== Ubxn11 UBX domain-containing protein 11 in Rattus norvegicus ==

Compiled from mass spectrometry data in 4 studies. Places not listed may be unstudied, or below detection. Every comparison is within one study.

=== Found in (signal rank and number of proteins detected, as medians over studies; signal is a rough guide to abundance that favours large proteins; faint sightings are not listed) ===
  lung [no. 1600 of 6400 (2 studies, 1600 to 1700)]
  kidney [no. 1800 of 2900 (1 study)]
  testis [no. 2400 of 4200 (2 studies, 1600 to 3300)]